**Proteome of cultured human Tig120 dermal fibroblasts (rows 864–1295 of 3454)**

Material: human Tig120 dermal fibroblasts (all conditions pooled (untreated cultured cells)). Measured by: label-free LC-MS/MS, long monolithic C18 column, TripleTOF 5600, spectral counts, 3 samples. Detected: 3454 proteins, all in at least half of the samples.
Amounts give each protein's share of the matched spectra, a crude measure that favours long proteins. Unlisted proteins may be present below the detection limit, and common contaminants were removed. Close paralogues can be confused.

SLC25A11 Mitochondrial 2-oxoglutarate/malate carrier protein  0.028%
MGST3 Glutathione S-transferase 3, mitochondrial  0.028%
COX5B Cytochrome c oxidase subunit 5B, mitochondrial  0.028%
RPS14 Small ribosomal subunit protein uS11  0.028%
HDGF Hepatoma-derived growth factor  0.028%
HMGA1 High mobility group protein HMG-I/HMG-Y  0.028%
RPL13 Large ribosomal subunit protein eL13  0.028%
DOCK7 Dedicator of cytokinesis protein 7  0.028%
RPL26 Large ribosomal subunit protein uL24  0.028%
PARVA Alpha-parvin  0.028%
DYNC1LI1 Cytoplasmic dynein 1 light intermediate chain 1  0.028%
CNPY4 Protein canopy homolog 4  0.027%
RPS19 Small ribosomal subunit protein eS19  0.027%
MYO6 Unconventional myosin-VI  0.027%
PTGES3 Prostaglandin E synthase 3  0.027%
SUN2 SUN domain-containing protein 2  0.027%
PCK2 Phosphoenolpyruvate carboxykinase [GTP], mitochondrial  0.027%
RAB10 Ras-related protein Rab-10  0.027%
CTBP1 C-terminal-binding protein 1  0.027%
OPTN Optineurin  0.027%
SRPRA Signal recognition particle receptor subunit alpha  0.027%
RPL23A Large ribosomal subunit protein uL23  0.027%
MYO18A Unconventional myosin-XVIIIa  0.027%
ABCF1 ATP-binding cassette sub-family F member 1  0.027%
TPM2 Tropomyosin beta chain  0.027%
PLBD2 Putative phospholipase B-like 2  0.027%
RPS25 Small ribosomal subunit protein eS25  0.027%
IMPDH2 Inosine-5'-monophosphate dehydrogenase 2  0.027%
RPL38 Large ribosomal subunit protein eL38  0.027%
APLP2 Amyloid beta precursor like protein 2  0.027%
RSL1D1 Ribosomal L1 domain-containing protein 1  0.027%
LAMP2 Lysosome-associated membrane glycoprotein 2  0.027%
ANO10 Anoctamin-10  0.027%
PSMC6 26S proteasome regulatory subunit 10B  0.027%
TNS3 Tensin-3  0.027%
NAGK N-acetyl-D-glucosamine kinase  0.027%
PRPF19 Pre-mRNA-processing factor 19  0.026%
NES Nestin  0.026%
DNAJA2 DnaJ homolog subfamily A member 2  0.026%
PI4K2A Phosphatidylinositol 4-kinase type 2-alpha  0.026%
TMED10 Transmembrane emp24 domain-containing protein 10  0.026%
POGLUT3 Protein O-glucosyltransferase 3  0.026%
RAB18 Ras-related protein Rab-18  0.026%
TOMM70 Mitochondrial import receptor subunit TOM70  0.026%
CAPRIN1 Caprin-1  0.026%
VPS26A Vacuolar protein sorting-associated protein 26A  0.026%
SCFD1 Sec1 family domain-containing protein 1  0.026%
SEC24C Protein transport protein Sec24C  0.026%
ACAA1 3-ketoacyl-CoA thiolase, peroxisomal  0.026%
IGF2BP2 Insulin-like growth factor 2 mRNA-binding protein 2  0.026%
CTHRC1 Collagen triple helix repeat-containing protein 1  0.026%
FLOT1 Flotillin-1  0.026%
TMED9 Transmembrane emp24 domain-containing protein 9  0.026%
DECR1 2,4-dienoyl-CoA reductase [(3E)-enoyl-CoA-producing], mitochondrial  0.026%
TPM1 Tropomyosin alpha-1 chain  0.026%
SEL1L Protein sel-1 homolog 1  0.026%
SEC63 Translocation protein SEC63 homolog  0.026%
FKBP3 Peptidyl-prolyl cis-trans isomerase FKBP3  0.026%
CAT Catalase  0.026%
CRK Adapter molecule crk  0.026%
CFL2 Cofilin-2  0.026%
CPPED1 Serine/threonine-protein phosphatase CPPED1  0.025%
ADD3 Gamma-adducin  0.025%
TBL2 Transducin beta-like protein 2  0.025%
TXNL1 Thioredoxin-like protein 1  0.025%
GNB1 Guanine nucleotide-binding protein G(I)/G(S)/G(T) subunit beta-1  0.025%
DDX6 Probable ATP-dependent RNA helicase DDX6  0.025%
ETFB Electron transfer flavoprotein subunit beta  0.025%
SNRPD1 Small nuclear ribonucleoprotein Sm D1  0.025%
SNX6 Sorting nexin-6  0.025%
RNF213 E3 ubiquitin-protein ligase RNF213  0.025%
FLOT2 Flotillin-2  0.025%
FKBP1A Peptidyl-prolyl cis-trans isomerase FKBP1A  0.025%
GPC1 Glypican-1  0.025%
ATP5F1C ATP synthase F(1) complex subunit gamma, mitochondrial  0.025%
HLA-C HLA class I histocompatibility antigen, C alpha chain  0.025%
S100A16 Protein S100-A16  0.025%
STX7 Syntaxin-7  0.025%
EPS8L2 Epidermal growth factor receptor kinase substrate 8-like protein 2  0.025%
GSTM2 Glutathione S-transferase Mu 2  0.025%
FTL Ferritin light chain  0.025%
RPL27A Large ribosomal subunit protein uL15  0.025%
ALDH4A1 Delta-1-pyrroline-5-carboxylate dehydrogenase, mitochondrial  0.025%
GRHPR Glyoxylate reductase/hydroxypyruvate reductase  0.025%
ACSL3 Fatty acid CoA ligase Acsl3  0.025%
SCRN1 Secernin-1  0.025%
NCLN BOS complex subunit NCLN  0.025%
KPNA6 Importin subunit alpha-7  0.024%
TOR1AIP1 Torsin-1A-interacting protein 1  0.024%
PARP1 Poly [ADP-ribose] polymerase 1  0.024%
ARF6 ADP-ribosylation factor 6  0.024%
WASHC4 WASH complex subunit 4  0.024%
CRYAB Alpha-crystallin B chain  0.024%
PRCP Lysosomal Pro-X carboxypeptidase  0.024%
PAPSS1 Bifunctional 3'-phosphoadenosine 5'-phosphosulfate synthase 1  0.024%
ARL1 ADP-ribosylation factor-like protein 1  0.024%
CMPK1 UMP-CMP kinase  0.024%
U2AF2 Splicing factor U2AF 65 kDa subunit  0.024%
MAT2A S-adenosylmethionine synthase isoform type-2  0.024%
ALDOC Fructose-bisphosphate aldolase C  0.024%
PPP1CB Serine/threonine-protein phosphatase PP1-beta catalytic subunit  0.024%
KANK2 KN motif and ankyrin repeat domain-containing protein 2  0.024%
GLRX3 Glutaredoxin-3  0.024%
CD276 CD276 antigen  0.024%
CYP51A1 Lanosterol 14-alpha demethylase  0.024%
RAB32 Ras-related protein Rab-32  0.024%
MANF Mesencephalic astrocyte-derived neurotrophic factor  0.024%
SSRP1 FACT complex subunit SSRP1  0.024%
ALDH1A3 Retinaldehyde dehydrogenase 3  0.024%
RPL28 Large ribosomal subunit protein eL28  0.024%
RPL18 Large ribosomal subunit protein eL18  0.024%
RAB34 Ras-related protein Rab-34  0.024%
CDC37 Hsp90 co-chaperone Cdc37  0.024%
PGRMC2 Membrane-associated progesterone receptor component 2  0.024%
CSNK2A1 Casein kinase II subunit alpha  0.024%
PPA2 Inorganic pyrophosphatase 2, mitochondrial  0.024%
HEXA Beta-hexosaminidase subunit alpha  0.024%
CDC42BPB Serine/threonine-protein kinase MRCK beta  0.024%
AGPS Alkyldihydroxyacetonephosphate synthase, peroxisomal  0.024%
ACAT2 Acetyl-CoA acetyltransferase, cytosolic  0.024%
RAB21 Ras-related protein Rab-21  0.024%
RBBP4 Histone-binding protein RBBP4  0.024%
FH Fumarate hydratase, mitochondrial  0.024%
FKBP2 Peptidyl-prolyl cis-trans isomerase FKBP2  0.024%
DDR2 Discoidin domain-containing receptor 2  0.024%
DDAH1 N(G),N(G)-dimethylarginine dimethylaminohydrolase 1  0.024%
PLAA Phospholipase A-2-activating protein  0.024%
VASP Vasodilator-stimulated phosphoprotein  0.024%
RPL31 Large ribosomal subunit protein eL31  0.023%
NUP205 Nuclear pore complex protein Nup205  0.023%
COX4I1 Cytochrome c oxidase subunit 4 isoform 1, mitochondrial  0.023%
GET3 ATPase GET3  0.023%
PDLIM4 PDZ and LIM domain protein 4  0.023%
MBOAT7 Membrane-bound acylglycerophosphatidylinositol O-acyltransferase MBOAT7  0.023%
COPS6 COP9 signalosome complex subunit 6  0.023%
PRKACA cAMP-dependent protein kinase catalytic subunit alpha  0.023%
MAN2A1 Alpha-mannosidase 2  0.023%
LUM Lumican  0.023%
HINT1 Adenosine 5'-monophosphoramidase HINT1  0.023%
NDUFA9 NADH dehydrogenase [ubiquinone] 1 alpha subcomplex subunit 9, mitochondrial  0.023%
AKR7A2 Aflatoxin B1 aldehyde reductase member 2  0.023%
TBCD Tubulin-specific chaperone D  0.023%
TOM1 Target of Myb1 membrane trafficking protein  0.023%
RPL24 Large ribosomal subunit protein eL24  0.023%
DDX19A ATP-dependent RNA helicase DDX19A  0.023%
S100A13 Protein S100-A13  0.023%
CYB5B Cytochrome b5 type B  0.023%
MYO1E Unconventional myosin-Ie  0.023%
DPM1 Dolichol-phosphate mannosyltransferase subunit 1  0.023%
EFEMP2 EGF-containing fibulin-like extracellular matrix protein 2  0.023%
DDT D-dopachrome decarboxylase  0.023%
PDHA1 Pyruvate dehydrogenase E1 component subunit alpha, somatic form, mitochondrial  0.023%
UBE2I SUMO-conjugating enzyme UBC9  0.023%
WASHC5 WASH complex subunit 5  0.023%
BAG2 BAG family molecular chaperone regulator 2  0.023%
PNPLA6 Patatin-like phospholipase domain-containing protein 6  0.023%
SUCLA2 Succinate--CoA ligase [ADP-forming] subunit beta, mitochondrial  0.023%
SH3GL1 Endophilin-A2  0.023%
TPR Nucleoprotein TPR  0.023%
FAH Fumarylacetoacetase  0.023%
FKBP7 Peptidyl-prolyl cis-trans isomerase FKBP7  0.023%
IPO9 Importin-9  0.023%
RAB11FIP5 Rab11 family-interacting protein 5  0.023%
PPP2CB Serine/threonine-protein phosphatase 2A catalytic subunit beta isoform  0.023%
NDUFA10 NADH dehydrogenase [ubiquinone] 1 alpha subcomplex subunit 10, mitochondrial  0.022%
UBE2K Ubiquitin-conjugating enzyme E2 K  0.022%
REXO2 Oligoribonuclease, mitochondrial  0.022%
ALDH2 Aldehyde dehydrogenase, mitochondrial  0.022%
CLIP1 CAP-Gly domain-containing linker protein 1  0.022%
HNRNPDL Heterogeneous nuclear ribonucleoprotein D-like  0.022%
STAT2 Signal transducer and activator of transcription 2  0.022%
NOP56 Nucleolar protein 56  0.022%
RAD23A UV excision repair protein RAD23 homolog A  0.022%
TRIOBP TRIO and F-actin-binding protein  0.022%
STAT6 Signal transducer and activator of transcription 6  0.022%
SLC25A1 Tricarboxylate transport protein, mitochondrial  0.022%
P3H4 Endoplasmic reticulum protein SC65  0.022%
ITGB5 Integrin beta-5  0.022%
PSMD4 26S proteasome non-ATPase regulatory subunit 4  0.022%
GSPT1 Eukaryotic peptide chain release factor GTP-binding subunit ERF3A  0.022%
CRABP2 Cellular retinoic acid-binding protein 2  0.022%
GSTK1 Glutathione S-transferase kappa 1  0.022%
RPS26 Small ribosomal subunit protein eS26  0.022%
ILK Scaffold protein ILK  0.022%
COPZ1 Coatomer subunit zeta-1  0.022%
RAB3B Ras-related protein Rab-3B  0.022%
SURF4 Surfeit locus protein 4  0.022%
RPL30 Large ribosomal subunit protein eL30  0.022%
SCYL1 N-terminal kinase-like protein  0.022%
PSMA5 Proteasome subunit alpha type-5  0.022%
ARPC5 Actin-related protein 2/3 complex subunit 5  0.022%
EIF3D Eukaryotic translation initiation factor 3 subunit D  0.022%
CCDC47 PAT complex subunit CCDC47  0.022%
ETHE1 Persulfide dioxygenase ETHE1, mitochondrial  0.022%
PPFIBP1 Liprin-beta-1  0.022%
ALDH1B1 Aldehyde dehydrogenase X, mitochondrial  0.022%
CKB Creatine kinase B-type  0.022%
RAB23 Ras-related protein Rab-23  0.022%
ME1 NADP-dependent malic enzyme  0.022%
MLEC Malectin  0.022%
TRA2B Transformer-2 protein homolog beta  0.022%
FKBP4 Peptidyl-prolyl cis-trans isomerase FKBP4  0.022%
SLK STE20-like serine/threonine-protein kinase  0.022%
DBNL Drebrin-like protein  0.022%
RPS24 Small ribosomal subunit protein eS24  0.022%
COL5A1 Collagen alpha-1(V) chain  0.022%
ARL6IP5 PRA1 family protein 3  0.022%
EIF4G3 Eukaryotic translation initiation factor 4 gamma 3  0.022%
PDXK Pyridoxal kinase  0.022%
PDXDC1 Pyridoxal-dependent decarboxylase domain-containing protein 1  0.021%
PDGFRA Platelet-derived growth factor receptor alpha  0.021%
PCNA Proliferating cell nuclear antigen  0.021%
XPNPEP1 Xaa-Pro aminopeptidase 1  0.021%
ISLR Immunoglobulin superfamily containing leucine-rich repeat protein  0.021%
ERGIC1 Endoplasmic reticulum-Golgi intermediate compartment protein 1  0.021%
PSMA3 Proteasome subunit alpha type-3  0.021%
SSR1 Translocon-associated protein subunit alpha  0.021%
MESD LRP chaperone MESD  0.021%
VPS35L VPS35 endosomal protein-sorting factor-like  0.021%
PPP1R18 Phostensin  0.021%
CNPY2 Protein canopy homolog 2  0.021%
NT5C2 Cytosolic purine 5'-nucleotidase  0.021%
CLTB Clathrin light chain B  0.021%
PTPA Serine/threonine-protein phosphatase 2A activator  0.021%
DNAJC3 DnaJ homolog subfamily C member 3  0.021%
SUMF2 Inactive C-alpha-formylglycine-generating enzyme 2  0.021%
CDK5RAP3 CDK5 regulatory subunit-associated protein 3  0.021%
KCTD12 BTB/POZ domain-containing protein KCTD12  0.021%
SNRPD2 Small nuclear ribonucleoprotein Sm D2  0.021%
HNRNPAB Heterogeneous nuclear ribonucleoprotein A/B  0.021%
PTPN11 Tyrosine-protein phosphatase non-receptor type 11  0.021%
PSMB2 Proteasome subunit beta type-2  0.021%
EIF5 Eukaryotic translation initiation factor 5  0.021%
ANXA7 Annexin A7  0.021%
RPL14 Large ribosomal subunit protein eL14  0.021%
PSMB5 Proteasome subunit beta type-5  0.021%
PREP Prolyl endopeptidase  0.021%
ARHGAP18 Rho GTPase-activating protein 18  0.021%
STX12 Syntaxin-12  0.021%
SH3BGRL Adapter SH3BGRL  0.021%
EPS8 Epidermal growth factor receptor kinase substrate 8  0.021%
ACAD9 Complex I assembly factor ACAD9, mitochondrial  0.021%
FUBP1 Far upstream element-binding protein 1  0.021%
UNC45A Protein unc-45 homolog A  0.021%
SBDS Ribosome maturation protein SBDS  0.021%
EIF4A3 Eukaryotic initiation factor 4A-III  0.021%
HACD3 Very-long-chain (3R)-3-hydroxyacyl-CoA dehydratase 3  0.021%
SNX17 Sorting nexin-17  0.021%
CYB5R1 NADH-cytochrome b5 reductase 1  0.02%
THBS2 Thrombospondin-2  0.02%
GBP1 Guanylate-binding protein 1  0.02%
RPL22 Large ribosomal subunit protein eL22  0.02%
MICAL1 [F-actin]-monooxygenase MICAL1  0.02%
NUP155 Nuclear pore complex protein Nup155  0.02%
FABP3 Fatty acid-binding protein, heart  0.02%
CHID1 Chitinase domain-containing protein 1  0.02%
BTF3 Transcription factor BTF3  0.02%
POFUT2 GDP-fucose protein O-fucosyltransferase 2  0.02%
NDUFA4 Cytochrome c oxidase subunit NDUFA4  0.02%
PRRC1 Protein PRRC1  0.02%
SMS Spermine synthase  0.02%
PSMD8 26S proteasome non-ATPase regulatory subunit 8  0.02%
CRYZ Quinone oxidoreductase  0.02%
TOP2B DNA topoisomerase 2-beta  0.02%
CNTNAP1 Contactin-associated protein 1  0.02%
VPS29 Vacuolar protein sorting-associated protein 29  0.02%
SSBP1 Single-stranded DNA-binding protein, mitochondrial  0.02%
EEF1E1 Eukaryotic translation elongation factor 1 epsilon-1  0.02%
RBM14 RNA-binding protein 14  0.02%
LAMB1 Laminin subunit beta-1  0.02%
RPL21 Large ribosomal subunit protein eL21  0.02%
NCSTN Nicastrin  0.02%
RAB6A Ras-related protein Rab-6A  0.02%
GORASP2 Golgi reassembly-stacking protein 2  0.02%
RAB3GAP2 Rab3 GTPase-activating protein non-catalytic subunit  0.02%
CARM1 Histone-arginine methyltransferase CARM1  0.02%
NDUFS2 NADH dehydrogenase [ubiquinone] iron-sulfur protein 2, mitochondrial  0.02%
FKBP8 Peptidyl-prolyl cis-trans isomerase FKBP8  0.02%
NRAS GTPase NRas  0.02%
TTLL12 Tubulin--tyrosine ligase-like protein 12  0.02%
PCYT2 Ethanolamine-phosphate cytidylyltransferase  0.019%
GMPS GMP synthase [glutamine-hydrolyzing]  0.019%
DRG1 Developmentally-regulated GTP-binding protein 1  0.019%
AP3M1 AP-3 complex subunit mu-1  0.019%
NIBAN1 Protein Niban 1  0.019%
TRIP6 Thyroid receptor-interacting protein 6  0.019%
CTSL Procathepsin L  0.019%
SERPINB1 Leukocyte elastase inhibitor  0.019%
EIF2A Eukaryotic translation initiation factor 2A  0.019%
ANKFY1 Rabankyrin-5  0.019%
LIMS1 LIM and senescent cell antigen-like-containing domain protein 1  0.019%
EIF4A2 Eukaryotic initiation factor 4A-II  0.019%
SRI Sorcin  0.019%
NAGLU Alpha-N-acetylglucosaminidase  0.019%
ECI2 Enoyl-CoA delta isomerase 2  0.019%
DLAT Dihydrolipoyllysine-residue acetyltransferase component of pyruvate dehydrogenase complex, mitochondrial  0.019%
TIMP1 Metalloproteinase inhibitor 1  0.019%
ATP6V1H V-type proton ATPase subunit H  0.019%
ACBD3 Golgi resident protein GCP60  0.019%
MAGED2 Melanoma-associated antigen D2  0.019%
G3BP2 Ras GTPase-activating protein-binding protein 2  0.019%
PURA Transcriptional activator protein Pur-alpha  0.019%
GNPDA1 Glucosamine-6-phosphate deaminase 1  0.019%
SRRT Serrate RNA effector molecule homolog  0.019%
NPLOC4 Nuclear protein localization protein 4 homolog  0.019%
ELAVL1 ELAV-like protein 1  0.019%
HTRA1 Serine protease HTRA1  0.019%
STT3B Dolichyl-diphosphooligosaccharide--protein glycosyltransferase subunit STT3B  0.019%
USP15 Ubiquitin carboxyl-terminal hydrolase 15  0.019%
OXSR1 Serine/threonine-protein kinase OSR1  0.019%
TMX1 Thioredoxin-related transmembrane protein 1  0.019%
MYDGF Myeloid-derived growth factor  0.019%
THRAP3 Thyroid hormone receptor-associated protein 3  0.019%
NPTN Neuroplastin  0.019%
ATP5MG ATP synthase F(0) complex subunit g, mitochondrial  0.019%
PRMT5 Protein arginine N-methyltransferase 5  0.019%
ATP6V0A1 V-type proton ATPase 116 kDa subunit a 1  0.019%
PLD3 5'-3' exonuclease PLD3  0.019%
GALNT5 Polypeptide N-acetylgalactosaminyltransferase 5  0.019%
OPA1 Dynamin-like GTPase OPA1, mitochondrial  0.019%
HSPB7 Heat shock protein beta-7  0.019%
MTPN Myotrophin  0.019%
XPO7 Exportin-7  0.019%
EIF3H Eukaryotic translation initiation factor 3 subunit H  0.019%
SRSF3 Serine/arginine-rich splicing factor 3  0.019%
SACM1L Phosphatidylinositol-3-phosphatase SAC1  0.019%
RHOG Rho-related GTP-binding protein RhoG  0.019%
SAE1 SUMO-activating enzyme subunit 1  0.019%
NOP58 Nucleolar protein 58  0.019%
GPX8 Probable glutathione peroxidase 8  0.019%
SCRIB Protein scribble homolog  0.019%
CHMP4B Charged multivesicular body protein 4b  0.019%
MYBBP1A Myb-binding protein 1A  0.019%
MCFD2 Multiple coagulation factor deficiency protein 2  0.018%
RALB Ras-related protein Ral-B  0.018%
UFM1 Ubiquitin-fold modifier 1  0.018%
B2M Beta-2-microglobulin  0.018%
VAPB Vesicle-associated membrane protein-associated protein B/C  0.018%
SKIC2 Superkiller complex protein 2  0.018%
LIMCH1 LIM and calponin homology domains-containing protein 1  0.018%
ERBIN Erbin  0.018%
TBCB Tubulin-folding cofactor B  0.018%
SUPT16H FACT complex subunit SPT16  0.018%
ARMT1 Damage-control phosphatase ARMT1  0.018%
PXN Paxillin  0.018%
TPM3 Tropomyosin alpha-3 chain  0.018%
ZMPSTE24 CAAX prenyl protease 1 homolog  0.018%
KHDRBS1 KH domain-containing, RNA-binding, signal transduction-associated protein 1  0.018%
SKIC8 Superkiller complex protein 8  0.018%
SNTB2 Beta-2-syntrophin  0.018%
FUS RNA-binding protein FUS  0.018%
SRP54 Signal recognition particle subunit SRP54  0.018%
UBA2 SUMO-activating enzyme subunit 2  0.018%
IGFBP3 Insulin-like growth factor-binding protein 3  0.018%
SNX2 Sorting nexin-2  0.018%
SKP1 S-phase kinase-associated protein 1  0.018%
UROD Uroporphyrinogen decarboxylase  0.018%
PMVK Phosphomevalonate kinase  0.018%
HPRT1 Hypoxanthine-guanine phosphoribosyltransferase  0.018%
EXOC1 Exocyst complex component 1  0.018%
GM2A Ganglioside GM2 activator  0.018%
RANBP1 Ran-specific GTPase-activating protein  0.018%
VAC14 Protein VAC14 homolog  0.018%
ISOC2 Isochorismatase domain-containing protein 2  0.018%
SLC25A6 ADP/ATP translocase 3  0.018%
PDHB Pyruvate dehydrogenase E1 component subunit beta, mitochondrial  0.018%
RPS20 Small ribosomal subunit protein uS10  0.018%
SKIC3 Superkiller complex protein 3  0.018%
PCMT1 Protein-L-isoaspartate(D-aspartate) O-methyltransferase  0.018%
PLPP1 Phospholipid phosphatase 1  0.018%
GSR Glutathione reductase, mitochondrial  0.018%
ACOT7 Cytosolic acyl coenzyme A thioester hydrolase  0.018%
MYLK Myosin light chain kinase, smooth muscle  0.018%
RHOC Rho-related GTP-binding protein RhoC  0.018%
MCM3 DNA replication licensing factor MCM3  0.018%
FXR1 RNA-binding protein FXR1  0.018%
SGSH N-sulphoglucosamine sulphohydrolase  0.018%
S100A4 Protein S100-A4  0.018%
HNRNPA0 Heterogeneous nuclear ribonucleoprotein A0  0.018%
ST13P4 Putative protein FAM10A4  0.018%
UBE2D3 Ubiquitin-conjugating enzyme E2 D3  0.018%
SYNE1 Nesprin-1  0.018%
NANS N-acetylneuraminate-9-phosphate synthase  0.018%
EPS15L1 Epidermal growth factor receptor substrate 15-like 1  0.018%
SLC25A12 Electrogenic aspartate/glutamate antiporter SLC25A12, mitochondrial  0.018%
ARHGEF2 Rho guanine nucleotide exchange factor 2  0.017%
ADAR Double-stranded RNA-specific adenosine deaminase  0.017%
CNBP CCHC-type zinc finger nucleic acid binding protein  0.017%
EXOC4 Exocyst complex component 4  0.017%
HGS Hepatocyte growth factor-regulated tyrosine kinase substrate  0.017%
RPL27 Large ribosomal subunit protein eL27  0.017%
AIMP1 Aminoacyl tRNA synthase complex-interacting multifunctional protein 1  0.017%
TMEM119 Transmembrane protein 119  0.017%
BAG3 BAG family molecular chaperone regulator 3  0.017%
SLIT2 Slit homolog 2 protein  0.017%
PRKAG1 5'-AMP-activated protein kinase subunit gamma-1  0.017%
GLMP Glycosylated lysosomal membrane protein  0.017%
SF3A3 Splicing factor 3A subunit 3  0.017%
TSPO Translocator protein  0.017%
UBQLN2 Ubiquilin-2  0.017%
DBI Acyl-CoA-binding protein  0.017%
ABHD14B Putative protein-lysine deacylase ABHD14B  0.017%
QPRT Nicotinate-nucleotide pyrophosphorylase [carboxylating]  0.017%
ALYREF THO complex subunit 4  0.017%
NEK9 Serine/threonine-protein kinase Nek9  0.017%
MMS19 MMS19 nucleotide excision repair protein homolog  0.017%
PDGFRB Platelet-derived growth factor receptor beta  0.017%
C4A Complement C4-A  0.017%
SYAP1 Synapse-associated protein 1  0.017%
RFTN1 Raftlin  0.017%
NEDD8 Ubiquitin-like protein NEDD8  0.017%
UQCRFS1 Cytochrome b-c1 complex subunit Rieske, mitochondrial  0.017%
NACA Nascent polypeptide-associated complex subunit alpha  0.017%
LARP1 La-related protein 1  0.017%
PTPN23 Tyrosine-protein phosphatase non-receptor type 23  0.017%
CACYBP Calcyclin-binding protein  0.017%
RDH11 Retinol dehydrogenase 11  0.017%
ACADM Medium-chain specific acyl-CoA dehydrogenase, mitochondrial  0.017%
RPS29 Small ribosomal subunit protein uS14  0.017%
CNOT1 CCR4-NOT transcription complex subunit 1  0.017%
COL8A1 Collagen alpha-1(VIII) chain  0.017%
PTGR1 Prostaglandin reductase 1  0.017%
DNAJC8 DnaJ homolog subfamily C member 8  0.017%
HSPA2 Heat shock-related 70 kDa protein 2  0.017%
KPNA2 Importin subunit alpha-1  0.017%
TM9SF2 Transmembrane 9 superfamily member 2  0.017%
CDH13 Cadherin-13  0.017%
NIT2 Omega-amidase NIT2  0.017%
ELOB Elongin-B  0.017%
RETSAT All-trans-retinol 13,14-reductase  0.017%
NEXN Nexilin  0.017%
MAP1S Microtubule-associated protein 1S  0.017%